**Ciao2a (Cytosolic iron-sulfur assembly component 2A) in Rattus norvegicus [Q5RJS3]**

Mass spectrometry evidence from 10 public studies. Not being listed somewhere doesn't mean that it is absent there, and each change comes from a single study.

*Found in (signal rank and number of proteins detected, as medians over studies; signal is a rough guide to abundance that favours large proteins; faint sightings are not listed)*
* heart: #2400 of 4600 (1 study)
* cardiomyocytes: #2400 of 4000 (1 study)
* PC12 cells: #2500 of 3900 (1 study)
* NR8383 cells: #3100 of 6000 (1 study)
* kidney: #3700 of 6500 (2 studies, 3100 to 4300)
* lung: #4100 of 7600 (2 studies, 3200 to 5000)
* primitive heart tube: #4000 of 7100 (1 study)
* neurointermediate lobe of pituitary: #4600 of 6800 (1 study)
* INS-1E cells: #7000 of 10000 (1 study)